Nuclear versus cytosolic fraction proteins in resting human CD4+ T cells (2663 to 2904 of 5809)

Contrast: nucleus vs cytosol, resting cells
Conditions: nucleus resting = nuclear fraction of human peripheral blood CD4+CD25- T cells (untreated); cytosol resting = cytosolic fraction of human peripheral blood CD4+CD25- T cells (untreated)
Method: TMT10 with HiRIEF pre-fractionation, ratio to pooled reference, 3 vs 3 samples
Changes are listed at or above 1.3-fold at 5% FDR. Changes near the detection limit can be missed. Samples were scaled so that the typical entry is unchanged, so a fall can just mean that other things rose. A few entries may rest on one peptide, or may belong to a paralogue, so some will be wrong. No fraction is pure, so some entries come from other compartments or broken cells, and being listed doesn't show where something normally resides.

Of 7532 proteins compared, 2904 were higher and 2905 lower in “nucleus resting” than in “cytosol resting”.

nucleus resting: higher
gene	protein_name	factor	replicates_agreeing
ATP5MK	ATP synthase F(0) complex subunit k, mitochondrial	2.9×	3/3
THAP7	THAP domain-containing protein 7	2.9×	3/3
MRPL23	Large ribosomal subunit protein uL23m	2.9×	3/3
SEL1L	Protein sel-1 homolog 1	2.9×	3/3
DGCR8	DGCR8 microprocessor complex subunit	2.9×	3/3
SLC5A3	Sodium/myo-inositol cotransporter	2.9×	3/3
RMDN1	Regulator of microtubule dynamics protein 1	2.9×	3/3
ZNF121	Zinc finger protein 121	2.9×	2/2
STK19	serine/threonine kinase 19	2.9×	3/3
HARS2	Histidine--tRNA ligase, mitochondrial	2.9×	3/3
MRPS6	Small ribosomal subunit protein bS6m	2.9×	3/3
HMGXB3	HMG-box containing 3	2.9×	3/3
WDR89	WD repeat-containing protein 89	2.9×	3/3
SIKE1	Suppressor of IKBKE 1	2.9×	3/3
LLPH	Protein LLP homolog	2.9×	3/3
APTX	Aprataxin	2.9×	3/3
PPP1R16B	Protein phosphatase 1 regulatory inhibitor subunit 16B	2.9×	3/3
NDUFS5	NADH dehydrogenase [ubiquinone] iron-sulfur protein 5	2.9×	3/3
TRIM41	E3 ubiquitin-protein ligase TRIM41	2.9×	3/3
FBLN1	Fibulin-1	2.9×	2/2
DHX16	Pre-mRNA-splicing factor ATP-dependent RNA helicase DHX16	2.9×	3/3
HMG20B	high mobility group 20B	2.9×	3/3
LYRM2	LYR motif containing 2	2.9×	2/2
EBP	3-beta-hydroxysteroid-Delta(8),Delta(7)-isomerase	2.9×	3/3
ZNF267	Zinc finger protein 267	2.9×	2/2
BTAF1	TATA-binding protein-associated factor 172	2.9×	3/3
C11orf31	chromosome 11 open reading frame 31	2.9×	3/3
HCFC1	host cell factor C1	2.9×	3/3
COQ10B	coenzyme Q10B	2.8×	3/3
TTC14	Tetratricopeptide repeat protein 14	2.8×	3/3
SSR3	signal sequence receptor subunit 3	2.8×	3/3
UQCRB	Cytochrome b-c1 complex subunit 7	2.8×	3/3
VAPB	Vesicle-associated membrane protein-associated protein B/C	2.8×	3/3
HACD4	Very-long-chain (3R)-3-hydroxyacyl-CoA dehydratase 4	2.8×	3/3
MRPL1	Large ribosomal subunit protein uL1m	2.8×	3/3
FBXW11	F-box/WD repeat-containing protein 11	2.8×	3/3
FASTKD1	FAST kinase domain-containing protein 1, mitochondrial	2.8×	3/3
CBX1	Chromobox protein homolog 1	2.8×	3/3
MT-ND2	NADH-ubiquinone oxidoreductase chain 2	2.8×	2/2
NUFIP1	FMR1-interacting protein NUFIP1	2.8×	2/2
FOXN2	forkhead box N2	2.8×	2/2
ZFC3H1	Zinc finger C3H1 domain-containing protein	2.8×	3/3
NSL1	Kinetochore-associated protein NSL1 homolog	2.8×	3/3
STRIP1	Striatin-interacting protein 1	2.8×	3/3
YAF2	YY1-associated factor 2	2.8×	3/3
SCML4	Sex comb on midleg-like protein 4	2.8×	3/3
PRPF31	U4/U6 small nuclear ribonucleoprotein Prp31	2.8×	3/3
METTL17	Ribosome assembly protein METTL17, mitochondrial	2.8×	3/3
DDRGK1	DDRGK domain-containing protein 1	2.8×	3/3
RIOX2	Ribosomal oxygenase 2	2.8×	3/3
PLGRKT	Plasminogen receptor (KT)	2.8×	3/3
ZDHHC18	Palmitoyltransferase ZDHHC18	2.8×	3/3
PARN	Poly(A)-specific ribonuclease PARN	2.8×	3/3
KLF16	Krueppel-like factor 16	2.8×	3/3
DCAF13	DDB1- and CUL4-associated factor 13	2.8×	3/3
DNAJC30	DnaJ homolog subfamily C member 30, mitochondrial	2.8×	3/3
SNAPC4	snRNA-activating protein complex subunit 4	2.8×	3/3
SMARCA1	SWI/SNF-related matrix-associated actin-dependent regulator of chromatin subfamily A member 1	2.8×	2/2
MAGT1	Dolichyl-diphosphooligosaccharide--protein glycosyltransferase subunit MAGT1	2.8×	3/3
CDK5RAP1	Mitochondrial tRNA methylthiotransferase CDK5RAP1	2.8×	2/2
MMAB	Corrinoid adenosyltransferase MMAB	2.8×	3/3
KTN1	Kinectin	2.8×	3/3
CD99	CD99 molecule	2.8×	3/3
ZNF417	zinc finger protein 417	2.8×	2/2
MT-CO3	Cytochrome c oxidase subunit 3	2.8×	3/3
WRN	Bifunctional 3'-5' exonuclease/ATP-dependent helicase WRN	2.8×	3/3
TRAV9-1	T cell receptor alpha variable 9-1	2.8×	3/3
LIG3	DNA ligase 3	2.8×	3/3
LRRC8A	Volume-regulated anion channel subunit LRRC8A	2.8×	3/3
POC1B-GALNT4	POC1B-GALNT4 readthrough	2.8×	3/3
SETMAR	Histone-lysine N-methyltransferase SETMAR	2.8×	3/3
THEM6	Protein THEM6	2.8×	3/3
MCTP2	Multiple C2 and transmembrane domain-containing protein 2	2.8×	3/3
PSPC1	Paraspeckle component 1	2.8×	3/3
NSUN5	28S rRNA (cytosine-C(5))-methyltransferase	2.8×	3/3
RFX7	regulatory factor X7	2.8×	3/3
ABCD2	ATP-binding cassette sub-family D member 2	2.8×	3/3
NDUFA5	NADH dehydrogenase [ubiquinone] 1 alpha subcomplex subunit 5	2.8×	3/3
MTFR1	mitochondrial fission regulator 1	2.8×	3/3
MIS12	Protein MIS12 homolog	2.8×	3/3
GTPBP8	GTP-binding protein 8	2.7×	3/3
TGOLN2	Trans-Golgi network integral membrane protein 2	2.7×	3/3
CHCHD4	Mitochondrial intermembrane space import and assembly protein 40	2.7×	3/3
MIOS	GATOR2 complex protein MIOS	2.7×	3/3
PIGR	Polymeric immunoglobulin receptor	2.7×	2/2
RETREG2	Reticulophagy regulator 2	2.7×	3/3
POLR1H	DNA-directed RNA polymerase I subunit RPA12	2.7×	2/2
GALNT6	Polypeptide N-acetylgalactosaminyltransferase 6	2.7×	3/3
LYRM9	LYR motif-containing protein 9	2.7×	3/3
MRPL2	Large ribosomal subunit protein uL2m	2.7×	3/3
SNRPG	Small nuclear ribonucleoprotein G	2.7×	3/3
MSRB2	Methionine-R-sulfoxide reductase B2, mitochondrial	2.7×	3/3
YARS2	Tyrosine--tRNA ligase, mitochondrial	2.7×	3/3
MACO1	Macoilin	2.7×	3/3
SYNE1	spectrin repeat containing nuclear envelope protein 1	2.7×	3/3
ZNF646	Zinc finger protein 646	2.7×	3/3
PTBP1	polypyrimidine tract binding protein 1	2.7×	3/3
ERCC2	ERCC excision repair 2, TFIIH core complex helicase subunit	2.7×	3/3
DDX28	Probable ATP-dependent RNA helicase DDX28	2.7×	3/3
ZBTB21	Zinc finger and BTB domain-containing protein 21	2.7×	3/3
ICE2	Little elongation complex subunit 2	2.7×	3/3
GTF2H2	General transcription factor IIH subunit 2	2.7×	3/3
MED20	Mediator of RNA polymerase II transcription subunit 20	2.7×	3/3
C3orf33	Protein C3orf33	2.7×	2/2
XRN2	5'-3' exoribonuclease 2	2.7×	3/3
ENSP00000387111.1		2.7×	3/3
UQCC2	ubiquinol-cytochrome c reductase complex assembly factor 2	2.7×	3/3
DDX46	Probable ATP-dependent RNA helicase DDX46	2.7×	2/2
GLIPR1	Glioma pathogenesis-related protein 1	2.7×	3/3
CHCHD1	Small ribosomal subunit protein mS37	2.7×	3/3
OXA1L	Mitochondrial inner membrane protein OXA1L	2.7×	3/3
GRPEL2	GrpE protein homolog 2, mitochondrial	2.7×	3/3
SDHB	succinate dehydrogenase complex iron sulfur subunit B	2.7×	3/3
TBL2	transducin (beta)-like 2	2.7×	3/3
TK2	Thymidine kinase 2, mitochondrial	2.7×	3/3
GTF3C5	General transcription factor 3C polypeptide 5	2.7×	3/3
NDUFB3	NADH dehydrogenase [ubiquinone] 1 beta subcomplex subunit 3	2.7×	3/3
PIGBOS1	Protein PIGBOS1	2.7×	3/3
CCNH	Cyclin-H	2.7×	3/3
FCGR3B	Fc fragment of IgG receptor IIIb	2.7×	2/2
SIRT3	NAD-dependent protein deacetylase sirtuin-3, mitochondrial	2.7×	3/3

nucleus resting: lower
gene	protein	factor	replicates_agreeing
ACTR1B	Beta-centractin	3.3×	3/3
DCTN2	Dynactin subunit 2	3.3×	3/3
LAGE3	EKC/KEOPS complex subunit LAGE3	3.3×	3/3
BDH2	Dehydrogenase/reductase SDR family member 6	3.3×	3/3
EEA1	Early endosome antigen 1	3.3×	3/3
HDDC3	Guanosine-3',5'-bis(diphosphate) 3'-pyrophosphohydrolase MESH1	3.3×	3/3
TUT4	Terminal uridylyltransferase 4	3.3×	3/3
PTPN12	Tyrosine-protein phosphatase non-receptor type 12	3.3×	3/3
PEX19	peroxisomal biogenesis factor 19	3.3×	3/3
CFAP298	Cilia- and flagella-associated protein 298	3.3×	3/3
SNX27	Sorting nexin-27	3.3×	3/3
PSME2	Proteasome activator complex subunit 2	3.3×	3/3
ARFGAP3	ADP-ribosylation factor GTPase-activating protein 3	3.3×	3/3
RNASEH2B	Ribonuclease H2 subunit B	3.3×	3/3
COMMD4	COMM domain-containing protein 4	3.3×	3/3
TBC1D13	TBC1 domain family member 13	3.3×	3/3
TGFBR2	TGF-beta receptor type-2	3.3×	3/3
PARG	Poly(ADP-ribose) glycohydrolase	3.3×	3/3
BRK1	Protein BRICK1	3.3×	3/3
TRAF1	TNF receptor-associated factor 1	3.3×	3/3
MADD	MAP kinase-activating death domain protein	3.3×	3/3
COPB1	Coatomer subunit beta	3.3×	3/3
SARM1	NAD(+) hydrolase SARM1	3.3×	3/3
CASP3	Caspase-3	3.3×	3/3
CDKN1B	Cyclin-dependent kinase inhibitor 1B	3.3×	3/3
AFTPH	Aftiphilin	3.3×	3/3
CUL3	Cullin-3	3.3×	3/3
TARS3	Threonine--tRNA ligase 2, cytoplasmic	3.3×	3/3
POLR3H	polymerase (RNA) III subunit H	3.3×	3/3
USP8	Ubiquitin carboxyl-terminal hydrolase 8	3.3×	3/3
VARS1	Valine--tRNA ligase	3.3×	3/3
SGSH	N-sulphoglucosamine sulphohydrolase	3.3×	3/3
RPL10	ribosomal protein L10	3.3×	3/3
THUMPD1	THUMP domain-containing protein 1	3.3×	3/3
NUDCD3	NudC domain-containing protein 3	3.3×	3/3
CD2AP	CD2-associated protein	3.3×	3/3
TKT	Transketolase	3.3×	3/3
ATG12	Ubiquitin-like protein ATG12	3.3×	2/2
TEP1	Telomerase protein component 1	3.3×	3/3
MARS1	Methionine--tRNA ligase, cytoplasmic	3.3×	3/3
PDCL	Phosducin-like protein	3.3×	3/3
RPS6KA2	Ribosomal protein S6 kinase alpha-2	3.3×	2/2
THEMIS2	Protein THEMIS2	3.3×	3/3
DYNC1H1	Cytoplasmic dynein 1 heavy chain 1	3.3×	3/3
PDCD2L	Programmed cell death protein 2-like	3.3×	2/2
TPK1	thiamin pyrophosphokinase 1	3.3×	3/3
CTH	Cystathionine gamma-lyase	3.3×	3/3
PRRC1	Protein PRRC1	3.3×	3/3
IRGQ	Immunity-related GTPase family Q protein	3.3×	3/3
FIBP	Acidic fibroblast growth factor intracellular-binding protein	3.3×	3/3
ATG7	Ubiquitin-like modifier-activating enzyme ATG7	3.3×	3/3
SEC23A	Sec23 homolog A, coat complex II component	3.3×	3/3
ITCH	E3 ubiquitin-protein ligase Itchy homolog	3.3×	3/3
IFIT1	Antiviral innate immune response effector IFIT1	3.3×	3/3
QARS1	Glutamine--tRNA ligase	3.3×	3/3
UBE2G1	Ubiquitin-conjugating enzyme E2 G1	3.3×	3/3
RPS28	Small ribosomal subunit protein eS28	3.3×	3/3
AIMP2	Aminoacyl tRNA synthase complex-interacting multifunctional protein 2	3.3×	3/3
NUDT14	Uridine diphosphate glucose pyrophosphatase NUDT14	3.3×	3/3
UBE2Q1	Ubiquitin-conjugating enzyme E2 Q1	3.3×	3/3
ECHDC1	Ethylmalonyl-CoA decarboxylase	3.3×	3/3
LCP2	Lymphocyte cytosolic protein 2	3.3×	3/3
SCAPER	S-phase cyclin A associated protein in the ER	3.3×	2/2
ADAT3	adenosine deaminase, tRNA specific 3	3.3×	2/2
RANGRF	Ran guanine nucleotide release factor	3.3×	3/3
UFD1	Ubiquitin recognition factor in ER-associated degradation protein 1	3.3×	3/3
KIF3B	Kinesin-like protein KIF3B	3.3×	3/3
PPP1R11	E3 ubiquitin-protein ligase PPP1R11	3.3×	3/3
PRMT5	Protein arginine N-methyltransferase 5	3.3×	3/3
DOK1	Docking protein 1	3.3×	3/3
PSMG1	Proteasome assembly chaperone 1	3.3×	3/3
ATG2B	Autophagy-related protein 2 homolog B	3.3×	3/3
CRTC1	CREB regulated transcription coactivator 1	3.2×	3/3
EIF4EBP2	Eukaryotic translation initiation factor 4E-binding protein 2	3.2×	3/3
FBXL8	F-box/LRR-repeat protein 8	3.2×	3/3
PARK7	Parkinson disease protein 7	3.2×	3/3
PSMD13	26S proteasome non-ATPase regulatory subunit 13	3.2×	3/3
TBCE	tubulin folding cofactor E	3.2×	3/3
RPS15A	Small ribosomal subunit protein uS8	3.2×	3/3
EGLN1	Egl nine homolog 1	3.2×	3/3
AHCYL1	S-adenosylhomocysteine hydrolase-like protein 1	3.2×	3/3
THTPA	Thiamine-triphosphatase	3.2×	3/3
FN3KRP	Ketosamine-3-kinase	3.2×	3/3
VPS36	Vacuolar protein-sorting-associated protein 36	3.2×	3/3
LRRC40	Leucine-rich repeat-containing protein 40	3.2×	3/3
GRHPR	Glyoxylate reductase/hydroxypyruvate reductase	3.2×	3/3
EIF5A2	eukaryotic translation initiation factor 5A2	3.2×	3/3
ADISSP	Adipose-secreted signaling protein	3.2×	3/3
PLEKHA1	Pleckstrin homology domain-containing family A member 1	3.2×	3/3
TIGAR	Fructose-2,6-bisphosphatase TIGAR	3.2×	3/3
VAC14	Protein VAC14 homolog	3.2×	3/3
SWAP70	Switch-associated protein 70	3.2×	3/3
NKIRAS1	NF-kappa-B inhibitor-interacting Ras-like protein 1	3.2×	2/2
CUL2	Cullin-2	3.2×	3/3
MOB1B	MOB kinase activator 1B	3.2×	3/3
CYTH4	Cytohesin-4	3.2×	3/3
EPS15L1	Epidermal growth factor receptor substrate 15-like 1	3.2×	3/3
SOS2	Son of sevenless homolog 2	3.2×	3/3
RIN1	Ras and Rab interactor 1	3.2×	3/3
SHC1	SHC-transforming protein 1	3.2×	3/3
INPPL1	Phosphatidylinositol 3,4,5-trisphosphate 5-phosphatase 2	3.2×	3/3
GSR	Glutathione reductase, mitochondrial	3.2×	3/3
AP4B1	AP-4 complex subunit beta-1	3.2×	3/3
PDAP1	28 kDa heat- and acid-stable phosphoprotein	3.2×	3/3
PRKAA1	5'-AMP-activated protein kinase catalytic subunit alpha-1	3.2×	3/3
HDAC6	Protein deacetylase HDAC6	3.2×	3/3
PIK3CD	Phosphatidylinositol 4,5-bisphosphate 3-kinase catalytic subunit delta isoform	3.2×	3/3
BCR	Breakpoint cluster region protein	3.2×	3/3
DCTPP1	dCTP pyrophosphatase 1	3.2×	3/3
ASNA1	arsA arsenite transporter, ATP-binding, homolog 1 (bacterial)	3.2×	3/3
CRTC3	CREB-regulated transcription coactivator 3	3.2×	3/3
PSMD1	26S proteasome non-ATPase regulatory subunit 1	3.2×	3/3
ZFYVE19	zinc finger FYVE-type containing 19	3.2×	3/3
WAS	Actin nucleation-promoting factor WAS	3.2×	3/3
DEPTOR	DEP domain-containing mTOR-interacting protein	3.2×	2/2
CDC37L1	Hsp90 co-chaperone Cdc37-like 1	3.2×	3/3
ALDH16A1	Aldehyde dehydrogenase family 16 member A1	3.2×	3/3
PDRG1	p53 and DNA damage-regulated protein 1	3.2×	2/2
CASP1	Caspase-1	3.2×	3/3
GRB2	Growth factor receptor-bound protein 2	3.2×	3/3
TBCD	Tubulin-specific chaperone D	3.2×	3/3